## Chlorocebus sabaeus LSM7 homolog, U6 small nuclear RNA and mRNA degradation associated (LSM7)

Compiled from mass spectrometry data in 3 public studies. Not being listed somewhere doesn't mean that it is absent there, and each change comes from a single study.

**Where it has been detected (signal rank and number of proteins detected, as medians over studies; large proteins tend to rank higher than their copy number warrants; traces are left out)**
Vero E6 cells (Chlorocebus sabaeus with Severe acute respiratory syndrome coronavirus 2) — #1900 of 5200 (2 studies, 1600 to 2100)
COS-7 cells — #2700 of 7900 (1 study)
Vero E6 cells — #2400 of 5100 (2 studies, 2200 to 2500)